Vibrio cholerae Small ribosomal subunit protein uS14 (rpsN)

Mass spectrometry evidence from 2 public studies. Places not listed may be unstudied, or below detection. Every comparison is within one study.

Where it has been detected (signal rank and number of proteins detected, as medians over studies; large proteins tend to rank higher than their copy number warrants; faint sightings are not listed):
cultured cells  rank 85 of 2200 (1 study)

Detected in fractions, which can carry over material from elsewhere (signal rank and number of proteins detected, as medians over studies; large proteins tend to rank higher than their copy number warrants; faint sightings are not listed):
cultured cells, membranes  rank 450 of 1700 (1 study)

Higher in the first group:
Vibrio cholerae cells; luxO and hapR double knockout vs luxO knockout: 1.5× (n=4)

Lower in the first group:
Vibrio cholerae cells; rpoN knockout vs wild type: 1.4× (n=4)
Vibrio cholerae cells; luxO knockout vs wild type: 1.5× (n=4)